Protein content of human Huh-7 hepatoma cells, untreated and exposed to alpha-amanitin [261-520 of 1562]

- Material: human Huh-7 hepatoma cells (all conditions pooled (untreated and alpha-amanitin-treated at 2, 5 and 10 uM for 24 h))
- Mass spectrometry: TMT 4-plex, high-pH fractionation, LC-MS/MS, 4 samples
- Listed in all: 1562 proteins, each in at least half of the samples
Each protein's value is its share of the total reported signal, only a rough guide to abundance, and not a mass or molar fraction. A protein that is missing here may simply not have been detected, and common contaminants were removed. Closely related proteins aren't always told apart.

- MDH1 Malate dehydrogenase, cytoplasmic [P40925] [0.1%]
- BZW1 eIF5-mimic protein 2 [Q7L1Q6] [0.1%]
- COPA Coatomer subunit alpha [P53621] [0.1%]
- UGP2 UTP--glucose-1-phosphate uridylyltransferase [Q16851] [0.1%]
- HNRNPAB Heterogeneous nuclear ribonucleoprotein A/B [Q99729] [0.1%]
- EIF3I Eukaryotic translation initiation factor 3 subunit I [Q13347] [0.1%]
- CTTN Src substrate cortactin [Q14247] [0.1%]
- GSTP1 Glutathione S-transferase P [P09211] [0.1%]
- APRT Adenine phosphoribosyltransferase [P07741] [0.1%]
- VDAC1 Non-selective voltage-gated ion channel VDAC1 [P21796] [0.1%]
- YWHAH 14-3-3 protein eta [Q04917] [0.1%]
- H1-5 Histone H1.5 [P16401] [0.1%]
- CSDE1 Cold shock domain-containing protein E1 [O75534] [0.1%]
- MYL6 Myosin light polypeptide 6 [P60660] [0.1%]
- AKR1B1 Aldo-keto reductase family 1 member B1 [P15121] [0.1%]
- GNB1 Guanine nucleotide-binding protein G(I)/G(S)/G(T) subunit beta-1 [P62873] [0.099%]
- RPS7 Small ribosomal subunit protein eS7 [P62081] [0.099%]
- CDK1 Cyclin-dependent kinase 1 [P06493] [0.099%]
- PGM1 Phosphoglucomutase-1 [P36871] [0.099%]
- ZYX Zyxin [Q15942] [0.099%]
- MAPK1 Mitogen-activated protein kinase 1 [P28482] [0.098%]
- TMX2 Thioredoxin-related transmembrane protein 2 [Q9Y320] [0.098%]
- DBN1 Drebrin [Q16643] [0.097%]
- VDAC2 Non-selective voltage-gated ion channel VDAC2 [P45880] [0.097%]
- GSPT1/GSPT2 Eukaryotic peptide chain release factor GTP-binding subunit ERF3A [P15170] [0.097%]
- EPB41L2 Band 4.1-like protein 2 [O43491] [0.096%]
- MARS1 Methionine--tRNA ligase, cytoplasmic [P56192] [0.096%]
- NQO1 NAD(P)H dehydrogenase [quinone] 1 [P15559] [0.096%]
- DDX3X ATP-dependent RNA helicase DDX3X [O00571] [0.096%]
- RPS27A Ubiquitin-ribosomal protein eS31 fusion protein [P62979] [0.095%]
- CDV3 Protein CDV3 homolog [Q9UKY7] [0.095%]
- EIF4G1 Eukaryotic translation initiation factor 4 gamma 1 [Q04637] [0.094%]
- EIF3L Eukaryotic translation initiation factor 3 subunit L [Q9Y262] [0.094%]
- PSME2 Proteasome activator complex subunit 2 [Q9UL46] [0.094%]
- PRDX6 Peroxiredoxin-6 [P30041] [0.094%]
- KRT19 Keratin, type I cytoskeletal 19 [P08727] [0.093%]
- APEX1 DNA repair nuclease/redox regulator APEX1 [P27695] [0.093%]
- MYH10 Myosin-10 [P35580] [0.093%]
- PRMT1 Protein arginine N-methyltransferase 1 [Q99873] [0.093%]
- EIF2S2 Eukaryotic translation initiation factor 2 subunit 2 [P20042] [0.092%]
- SCP2 Sterol carrier protein 2 [P22307] [0.092%]
- PSMA7 Proteasome subunit alpha type-7 [O14818] [0.092%]
- RPL12 Large ribosomal subunit protein uL11 [P30050] [0.092%]
- RPL35 Large ribosomal subunit protein uL29 [P42766] [0.092%]
- PTGES3 Prostaglandin E synthase 3 [Q15185] [0.092%]
- RPS10 Small ribosomal subunit protein eS10 [P46783] [0.091%]
- MCM7 DNA replication licensing factor MCM7 [P33993] [0.09%]
- STRAP Serine-threonine kinase receptor-associated protein [Q9Y3F4] [0.089%]
- FDPS Farnesyl pyrophosphate synthase [P14324] [0.089%]
- FSCN1 Fascin [Q16658] [0.089%]
- SEC31A Protein transport protein Sec31A [O94979] [0.089%]
- EIF3E Eukaryotic translation initiation factor 3 subunit E [P60228] [0.089%]
- SHMT2 Serine hydroxymethyltransferase, mitochondrial [P34897] [0.089%]
- KARS1 Lysine--tRNA ligase [Q15046] [0.088%]
- GCN1 Stalled ribosome sensor GCN1 [Q92616] [0.088%]
- DDX21 Nucleolar RNA helicase 2 [Q9NR30] [0.087%]
- HMGB1/HMGB1P1 High mobility group protein B1 [P09429] [0.087%]
- EIF4H Eukaryotic translation initiation factor 4H [Q15056] [0.087%]
- PSAP Prosaposin [P07602] [0.087%]
- CRYZ Quinone oxidoreductase [Q08257] [0.087%]
- RPS15A Small ribosomal subunit protein uS8 [P62244] [0.087%]
- LAMP1 Lysosome-associated membrane glycoprotein 1 [P11279] [0.087%]
- PSME1 Proteasome activator complex subunit 1 [Q06323] [0.087%]
- PDLIM1 PDZ and LIM domain protein 1 [O00151] [0.086%]
- SF3B1 Splicing factor 3B subunit 1 [O75533] [0.086%]
- RARS1 Arginine--tRNA ligase, cytoplasmic [P54136] [0.086%]
- MCM6 DNA replication licensing factor MCM6 [Q14566] [0.086%]
- PRDX4 Peroxiredoxin-4 [Q13162] [0.086%]
- MAPRE1 Microtubule-associated protein RP/EB family member 1 [Q15691] [0.086%]
- HDGF Hepatoma-derived growth factor [P51858] [0.085%]
- TNPO1 Transportin-1 [Q92973] [0.085%]
- PPP1CA Serine/threonine-protein phosphatase PP1-alpha catalytic subunit [P62136] [0.085%]
- CTNND1 Catenin delta-1 [O60716] [0.085%]
- YWHAQ 14-3-3 protein theta [P27348] [0.085%]
- PSMD11 26S proteasome non-ATPase regulatory subunit 11 [O00231] [0.084%]
- NOLC1 Nucleolar and coiled-body phosphoprotein 1 [Q14978] [0.084%]
- HNRNPA3 Heterogeneous nuclear ribonucleoprotein A3 [P51991] [0.084%]
- PSMD13 26S proteasome non-ATPase regulatory subunit 13 [Q9UNM6] [0.084%]
- CSE1L Exportin-2 [P55060] [0.084%]
- PPP2CA Serine/threonine-protein phosphatase 2A catalytic subunit alpha isoform [P67775] [0.083%]
- SNRNP70 U1 small nuclear ribonucleoprotein 70 kDa [P08621] [0.083%]
- MCM4 DNA replication licensing factor MCM4 [P33991] [0.083%]
- COMT Catechol O-methyltransferase [P21964] [0.082%]
- SNRPA1 U2 small nuclear ribonucleoprotein A' [P09661] [0.082%]
- SRRT Serrate RNA effector molecule homolog [Q9BXP5] [0.082%]
- AP2M1 AP-2 complex subunit mu [Q96CW1] [0.081%]
- LGALS1 Galectin-1 [P09382] [0.081%]
- FUBP1 Far upstream element-binding protein 1 [Q96AE4] [0.08%]
- H2BC21/H2BC3/H2BC17/… Histone H2B type 2-E [Q16778] [0.08%]
- RAC1/RAC3 Ras-related C3 botulinum toxin substrate 1 [P63000] [0.08%]
- LAP3 Cytosol aminopeptidase [P28838] [0.08%]
- EIF4B Eukaryotic translation initiation factor 4B [P23588] [0.08%]
- AHSA1 Activator of 90 kDa heat shock protein ATPase homolog 1 [O95433] [0.08%]
- KHDRBS1 KH domain-containing, RNA-binding, signal transduction-associated protein 1 [Q07666] [0.08%]
- SERPINB1 Leukocyte elastase inhibitor [P30740] [0.079%]
- PPP2R1A Serine/threonine-protein phosphatase 2A 65 kDa regulatory subunit A alpha isoform [P30153] [0.078%]
- PCNA Proliferating cell nuclear antigen [P12004] [0.078%]
- DDX39B Spliceosome RNA helicase DDX39B [Q13838] [0.077%]
- SSB Lupus La protein [P05455] [0.077%]
- RPL27A Large ribosomal subunit protein uL15 [P46776] [0.077%]
- PSMC1 26S proteasome regulatory subunit 4 [P62191] [0.077%]
- RPL18A Large ribosomal subunit protein eL20 [Q02543] [0.077%]
- ST13/ST13P4/ST13P5 Hsc70-interacting protein [P50502] [0.077%]
- SNRNP200 U5 small nuclear ribonucleoprotein 200 kDa helicase [O75643] [0.077%]
- HNRNPA0 Heterogeneous nuclear ribonucleoprotein A0 [Q13151] [0.077%]
- HSD17B4 Peroxisomal multifunctional enzyme type 2 [P51659] [0.076%]
- PPM1G Protein phosphatase 1G [O15355] [0.076%]
- HNMT Histamine N-methyltransferase [P50135] [0.076%]
- H1-0 Histone H1.0 [P07305] [0.076%]
- PRPF8 Pre-mRNA-processing-splicing factor 8 [Q6P2Q9] [0.075%]
- SRP9 Signal recognition particle 9 kDa protein [P49458] [0.075%]
- PSMB6 Proteasome subunit beta type-6 [P28072] [0.075%]
- PDHA1 Pyruvate dehydrogenase E1 component subunit alpha, somatic form, mitochondrial [P08559] [0.075%]
- PTBP1 Polypyrimidine tract-binding protein 1 [P26599] [0.075%]
- NHERF1 Na(+)/H(+) exchange regulatory cofactor NHE-RF1 [O14745] [0.075%]
- SAR1A Small COPII coat GTPase SAR1A [Q9NR31] [0.074%]
- GTF2I General transcription factor II-I [P78347] [0.074%]
- RPL11 Large ribosomal subunit protein uL5 [P62913] [0.073%]
- LRRC59 Leucine-rich repeat-containing protein 59 [Q96AG4] [0.073%]
- RPL8 Large ribosomal subunit protein uL2 [P62917] [0.073%]
- RUVBL1 RuvB-like 1 [Q9Y265] [0.073%]
- PSMC6 26S proteasome regulatory subunit 10B [P62333] [0.072%]
- PSPC1 Paraspeckle component 1 [Q8WXF1] [0.072%]
- RPL14 Large ribosomal subunit protein eL14 [P50914] [0.072%]
- CNN2 Calponin-2 [Q99439] [0.072%]
- SLC25A6/SLC25A4 ADP/ATP translocase 3 [P12236] [0.072%]
- NIPSNAP1 Protein NipSnap homolog 1 [Q9BPW8] [0.072%]
- RAP1B/RAP1BL/RAP1A Ras-related protein Rap-1b [P61224] [0.071%]
- PSMB5 Proteasome subunit beta type-5 [P28074] [0.071%]
- PSMA4 Proteasome subunit alpha type-4 [P25789] [0.071%]
- NDUFA4 Cytochrome c oxidase subunit NDUFA4 [O00483] [0.071%]
- DHCR24 Delta(24)-sterol reductase [Q15392] [0.07%]
- RANGAP1 Ran GTPase-activating protein 1 [P46060] [0.07%]
- CBS Cystathionine beta-synthase [P35520] [0.07%]
- TBCA Tubulin-specific chaperone A [O75347] [0.07%]
- IDH2 Isocitrate dehydrogenase [NADP], mitochondrial [P48735] [0.07%]
- PGM3 Phosphoacetylglucosamine mutase [O95394] [0.07%]
- HNRNPH3 Heterogeneous nuclear ribonucleoprotein H3 [P31942] [0.07%]
- PCBP2 Poly(rC)-binding protein 2 [H3BRU6] [0.07%]
- CBX5 Chromobox protein homolog 5 [P45973] [0.07%]
- TRIM28 Transcription intermediary factor 1-beta [Q13263] [0.07%]
- NUDC Nuclear migration protein nudC [Q9Y266] [0.069%]
- GSTO1 Glutathione S-transferase omega-1 [P78417] [0.069%]
- ELAVL1 ELAV-like protein 1 [Q15717] [0.069%]
- EIF3C/EIF3CL Eukaryotic translation initiation factor 3 subunit C [Q99613] [0.068%]
- TMPO Lamina-associated polypeptide 2, isoform alpha [P42166] [0.068%]
- ACTR3 Actin-related protein 3 [P61158] [0.068%]
- EIF1AX/EIF1AY Eukaryotic translation initiation factor 1A, X-chromosomal [P47813] [0.068%]
- HYOU1 Hypoxia up-regulated protein 1 [Q9Y4L1] [0.068%]
- PLIN2 Perilipin-2 [Q99541] [0.068%]
- ESYT1 Extended synaptotagmin-1 [Q9BSJ8] [0.068%]
- RPS21 Small ribosomal subunit protein eS21 [P63220] [0.068%]
- RPL19 Large ribosomal subunit protein eL19 [P84098] [0.067%]
- COPG1 Coatomer subunit gamma-1 [Q9Y678] [0.067%]
- CAPN1 Calpain-1 catalytic subunit [P07384] [0.067%]
- CLUH Clustered mitochondria protein homolog [O75153] [0.066%]
- RPL35A Large ribosomal subunit protein eL33 [P18077] [0.066%]
- DCTN1 Dynactin subunit 1 [Q14203] [0.066%]
- RPLP2 Large ribosomal subunit protein P2 [P05387] [0.066%]
- PRPF6 Pre-mRNA-processing factor 6 [O94906] [0.066%]
- RPL23A Large ribosomal subunit protein uL23 [P62750] [0.065%]
- CAT Catalase [P04040] [0.065%]
- SEC23A Protein transport protein Sec23A [Q15436] [0.065%]
- SFN 14-3-3 protein sigma [P31947] [0.065%]
- LSS Lanosterol synthase [P48449] [0.065%]
- NONO Non-POU domain-containing octamer-binding protein [Q15233] [0.064%]
- FEN1 Flap endonuclease 1 [P39748] [0.064%]
- PRMT5 Protein arginine N-methyltransferase 5 [O14744] [0.064%]
- RPL22 Large ribosomal subunit protein eL22 [P35268] [0.064%]
- NSFL1C NSFL1 cofactor p47 [Q9UNZ2] [0.064%]
- PLIN3 Perilipin-3 [O60664] [0.064%]
- MCM2 DNA replication licensing factor MCM2 [P49736] [0.063%]
- TXNDC5 Thioredoxin domain-containing protein 5 [Q8NBS9] [0.063%]
- VCL Vinculin [P18206] [0.063%]
- MT1E/MT1M Metallothionein-1E [P04732] [0.063%]
- MOV10 Helicase MOV-10 [Q9HCE1] [0.063%]
- CLTA Clathrin light chain A [P09496] [0.063%]
- QARS1 Glutamine--tRNA ligase [P47897] [0.063%]
- SEPTIN7 Septin-7 [Q16181] [0.062%]
- SEC13 Protein SEC13 homolog [P55735] [0.062%]
- DPYSL2 Dihydropyrimidinase-related protein 2 [Q16555] [0.062%]
- IGF2BP3 Insulin-like growth factor 2 mRNA-binding protein 3 [O00425] [0.062%]
- DHX15 ATP-dependent RNA helicase DHX15 [O43143] [0.062%]
- NSF Vesicle-fusing ATPase [P46459] [0.061%]
- UQCRC1 Cytochrome b-c1 complex subunit 1, mitochondrial [P31930] [0.061%]
- UBE2M NEDD8-conjugating enzyme Ubc12 [P61081] [0.061%]
- S100P Protein S100-P [P25815] [0.061%]
- RPL36A Large ribosomal subunit protein eL42 [P83881] [0.06%]
- ADSS2 Adenylosuccinate synthetase isozyme 2 [P30520] [0.06%]
- HADHB Trifunctional enzyme subunit beta, mitochondrial [P55084] [0.06%]
- COPB1 Coatomer subunit beta [P53618] [0.06%]
- TMSB4X Thymosin beta-4 [P62328] [0.06%]
- ATP5F1D ATP synthase F(1) complex subunit delta, mitochondrial [P30049] [0.059%]
- EIF2S3/EIF2S3B Eukaryotic translation initiation factor 2 subunit 3 [P41091] [0.059%]
- IPO4 Importin-4 [Q8TEX9] [0.059%]
- CALD1 Caldesmon [Q05682] [0.059%]
- CAPZA1 F-actin-capping protein subunit alpha-1 [P52907] [0.059%]
- LMAN2 Vesicular integral-membrane protein VIP36 [Q12907] [0.059%]
- RPS28 Small ribosomal subunit protein eS28 [P62857] [0.059%]
- HDLBP Vigilin [Q00341] [0.059%]
- RPS20 Small ribosomal subunit protein uS10 [P60866] [0.059%]
- PSMD1 26S proteasome non-ATPase regulatory subunit 1 [Q99460] [0.059%]
- RPS13 Small ribosomal subunit protein uS15 [P62277] [0.059%]
- TMSB10 Thymosin beta-10 [P63313] [0.059%]
- SGTA Small glutamine-rich tetratricopeptide repeat-containing protein alpha [O43765] [0.059%]
- YWHAG 14-3-3 protein gamma [P61981] [0.059%]
- PSMD3 26S proteasome non-ATPase regulatory subunit 3 [O43242] [0.059%]
- SEC22B Vesicle-trafficking protein SEC22b [O75396] [0.059%]
- SRSF6 Serine/arginine-rich splicing factor 6 [Q13247] [0.059%]
- SDF4 45 kDa calcium-binding protein [Q9BRK5] [0.058%]
- IMPDH2 Inosine-5'-monophosphate dehydrogenase 2 [P12268] [0.058%]
- RPL9 Large ribosomal subunit protein uL6 [P32969] [0.058%]
- SEC61A1/SEC61A2 Protein transport protein Sec61 subunit alpha isoform 1 [P61619] [0.058%]
- EPPK1 Epiplakin [P58107] [0.058%]
- ERP44 Endoplasmic reticulum resident protein 44 [Q9BS26] [0.058%]
- AKR1C1/AKR1C2/AKR1C3 Aldo-keto reductase family 1 member C1 [Q04828] [0.058%]
- POR NADPH--cytochrome P450 reductase [P16435] [0.058%]
- MYL12A/MYL12B/MYL9 Myosin regulatory light chain 12A [P19105] [0.058%]
- ALDOC Fructose-bisphosphate aldolase C [P09972] [0.058%]
- EGFR Epidermal growth factor receptor [P00533] [0.058%]
- NACA Nascent polypeptide-associated complex subunit alpha [Q13765] [0.057%]
- UBE2D3 Ubiquitin-conjugating enzyme E2 D3 [P61077] [0.057%]
- HINT1 Adenosine 5'-monophosphoramidase HINT1 [P49773] [0.057%]
- PSMB1 Proteasome subunit beta type-1 [P20618] [0.057%]
- G3BP1 Ras GTPase-activating protein-binding protein 1 [Q13283] [0.057%]
- LUC7L2 Putative RNA-binding protein Luc7-like 2 [Q9Y383] [0.057%]
- CSRP1 Cysteine and glycine-rich protein 1 [P21291] [0.057%]
- SKIC8 Superkiller complex protein 8 [Q9GZS3] [0.057%]
- BCAM Basal cell adhesion molecule [P50895] [0.057%]
- RPL23 Large ribosomal subunit protein uL14 [P62829] [0.056%]
- DSTN Destrin [P60981] [0.056%]
- CRKL Crk-like protein [P46109] [0.056%]
- ARF1/ARF3 ADP-ribosylation factor 1 [P84077] [0.056%]
- CPNE3 Copine-3 [O75131] [0.056%]
- TPR Nucleoprotein TPR [P12270] [0.056%]
- EIF3H Eukaryotic translation initiation factor 3 subunit H [O15372] [0.055%]
- CTNNA1 Catenin alpha-1 [P35221] [0.055%]
- SUB1 Activated RNA polymerase II transcriptional coactivator p15 [P53999] [0.055%]
- SNAP29 Synaptosomal-associated protein 29 [O95721] [0.055%]
- STT3A Dolichyl-diphosphooligosaccharide--protein glycosyltransferase subunit STT3A [P46977] [0.055%]
- DDX19A/DDX19B ATP-dependent RNA helicase DDX19A [Q9NUU7] [0.055%]
- SSRP1 FACT complex subunit SSRP1 [Q08945] [0.055%]
- UBA2 SUMO-activating enzyme subunit 2 [Q9UBT2] [0.054%]
- TMX1 Thioredoxin-related transmembrane protein 1 [Q9H3N1] [0.054%]
- NUTF2 Nuclear transport factor 2 [P61970] [0.054%]
- GOT2 Aspartate aminotransferase, mitochondrial [P00505] [0.054%]
- ASNS Asparagine synthetase [glutamine-hydrolyzing] [P08243] [0.054%]
- EFTUD2 116 kDa U5 small nuclear ribonucleoprotein component [Q15029] [0.054%]
- RUVBL2 RuvB-like 2 [Q9Y230] [0.054%]
- S100A6 Protein S100-A6 [P06703] [0.054%]
- SLC25A3 Solute carrier family 25 member 3 [Q00325] [0.053%]
- SUPT16H FACT complex subunit SPT16 [Q9Y5B9] [0.053%]
- PTMS Parathymosin [P20962] [0.053%]
- EIF3F Eukaryotic translation initiation factor 3 subunit F [O00303] [0.053%]
- GFPT1 Glutamine--fructose-6-phosphate aminotransferase [isomerizing] 1 [Q06210] [0.053%]
- AIMP1 Aminoacyl tRNA synthase complex-interacting multifunctional protein 1 [Q12904] [0.053%]
- IPO5 Importin-5 [O00410] [0.053%]
- ALCAM CD166 antigen [Q13740] [0.052%]
- SMC4 Structural maintenance of chromosomes protein 4 [Q9NTJ3] [0.052%]
- ADSL Adenylosuccinate lyase [P30566] [0.052%]